Phosphoproteome of human U251 glioblastoma cells after 48 h of DYRK1A knockdown versus scramble hairpin

U251 glioblastoma cells carrying a doxycycline-inducible shRNA against DYRK1A were compared with cells carrying a scrambled control hairpin, both induced with doxycycline for 48 h. DYRK1A is a proline-directed kinase that regulates cell-cycle progression. Phosphopeptides were enriched from whole-cell digests and quantified label-free.

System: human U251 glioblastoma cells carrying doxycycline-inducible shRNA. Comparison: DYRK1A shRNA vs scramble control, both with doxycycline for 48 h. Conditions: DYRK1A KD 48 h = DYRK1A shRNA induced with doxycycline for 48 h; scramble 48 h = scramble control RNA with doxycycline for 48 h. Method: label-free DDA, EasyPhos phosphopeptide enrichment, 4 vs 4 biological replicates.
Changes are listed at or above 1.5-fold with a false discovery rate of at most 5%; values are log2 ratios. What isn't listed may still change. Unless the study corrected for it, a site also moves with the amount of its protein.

Of 12816 phosphorylation sites compared, 5 were higher and 7 lower in “DYRK1A KD 48 h” than in “scramble 48 h”.

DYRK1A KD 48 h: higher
symbol	residue	protein_id	description	log2_fold_change	consistent_replicates
LRCH4	S21	O75427	Leucine-rich repeat and calponin homology domain-containing protein 4	+1.7	3/3
RB1	S612	P06400	Retinoblastoma-associated protein	+1.3	4/4
PTTG2	S165	Q9NZH5	Securin-2	+1.1	4/4
H1-10	S31	Q92522	Histone H1.10	+1.0	4/4
TICRR	S923	Q7Z2Z1	Treslin	+1.0	4/4

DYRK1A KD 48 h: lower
gene_name	residue	accession	description	log2_fold_change	consistent_replicates
MYO18A	S1068	Q92614	Unconventional myosin-XVIIIa	-4.4	2/2
FILIP1L	T994	Q4L180	Filamin A-interacting protein 1-like	-1.6	4/4
AKT1S1	S183	Q96B36	Proline-rich AKT1 substrate 1	-1.5	4/4
SLC4A7	S403	Q9Y6M7	Sodium bicarbonate cotransporter 3	-1.4	4/4
TRIO	S2459	O75962	Triple functional domain protein	-1.0	4/4
SLC4A7	S84	Q9Y6M7	Sodium bicarbonate cotransporter 3	-1.0	4/4
MAP1A	S2022	P78559	Microtubule-associated protein 1A	-0.8	4/4

Among the few sites that rise are RB1 S612 and histone H1.10 S31, which fits increased cell-cycle kinase activity. MYO18A S1068 falls very steeply. Because the two hairpin lines are separately transduced cell populations, some single-site differences may reflect the populations rather than DYRK1A loss.